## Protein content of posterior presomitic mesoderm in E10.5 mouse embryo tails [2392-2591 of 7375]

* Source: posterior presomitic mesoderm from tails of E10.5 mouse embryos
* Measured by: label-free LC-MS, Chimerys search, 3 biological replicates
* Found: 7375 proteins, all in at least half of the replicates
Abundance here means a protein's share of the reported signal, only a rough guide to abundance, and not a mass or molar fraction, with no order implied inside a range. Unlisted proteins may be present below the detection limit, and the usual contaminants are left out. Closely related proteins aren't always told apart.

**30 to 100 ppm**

* Aak1
* Aatf
* Acat1
* Acsf2
* Ado
* Afg3l2
* Agfg1
* Akap13
* Aldh1a2
* Alg2
* Alkbh5
* Amt
* Ank3
* Ankfy1
* Arhgap5
* Arl2
* Armc6
* Arpp19
* Atad1
* Atg7
* Atl2
* Atm
* Atp5mj
* AW551984
* Bcl7a
* Bclaf3
* Bdh1
* Cadm1
* Camsap1
* Capg
* Capn1
* Ccdc47
* Ccdc86
* Ccnh
* Cdc34
* Cemip2
* Cenpe
* Cggbp1
* Cnpy4
* Cog1
* Coro7
* Cryz
* Csnk1e
* Czib
* Dap3
* Dck
* Dctn4
* Dctpp1
* Ddt
* Ddx50
* Ddx51
* Dera
* Dhcr24
* Dhx38
* Dhx8
* Dmap1
* Dtl
* Elmo1
* Emc2
* Emg1
* Epha2
* Eri3
* Exosc2
* Exosc9
* Faf2
* Fanci
* Fhl3
* Fhod1
* Fis1
* Fnta
* Fryl
* Gemin4
* Gfus
* Gm5814
* Gmppb
* Golim4
* Gpkow
* Gsn
* Haus6
* Hemk2
* Hmox2
* Hspa13
* Hypk
* Igfbp2
* Imp4
* Incenp
* Ints11
* Isy1
* Itga6
* Jmjd6
* Kat7
* Kdm2a
* Kpna6
* Krr1
* Lamp2
* Lancl2
* Lcp1
* Leo1
* Lgals1
* Lxn
* Lzic
* Mapk8
* Mcrip1
* Mettl16
* Mkln1
* Mllt10
* Mon2
* Mrpl12
* Mrpl13
* Mrpl24
* Mrps7
* Nadk2
* Nanp
* Naxe
* Ndufb10
* Ndufb9
* Ndufs5
* Ndufs8
* Niban2
* Nipsnap3b
* Nle1
* Nol10
* Nudt2
* Nxt1
* Osbp
* Parg
* Patz1
* Pcbp4
* Pck2
* Pdcl3
* Pelo
* Phldb1
* Phldb2
* Pik3c2a
* Pklr
* Pml
* Pmm2
* Pmvk
* Poglut2
* Polr1b
* Polr3a
* Pphln1
* Ppif
* Prpf39
* Ptgis
* Pxn
* Pym1
* Uncharacterized protein FLJ45252 homolog (Q6PIU9)
* Rabep1
* Rap2c
* Rbbp6
* Rbm19
* Rcbtb2
* Rcl1
* Rnaseh2a
* Rnaseh2b
* Rngtt
* Scd1
* Scpep1
* Sec63
* Septin8
* Setd1a
* Sf3b4
* Sh3bp1
* Slc4a1ap
* Slfn9
* Smarcc2
* Smoc1
* Smpd4
* Spin1
* Strn4
* Svil
* Tab1
* Tax1bp1
* Tbc1d1
* Tdg
* Tdrd3
* Tfg
* Thoc3
* Tma16
* Trappc8
* Trir
* Trmt6
* Uap1
* Ubqln1
* Ubr7
* Ufc1
* Usp25
* Usp48
* Utp25
* Vezt
* Wdr26
* Wdr4
* Wdr74
* Yy1
* Zfp532
* Zmat2
* Znf354c
* Znf771
* Znrd2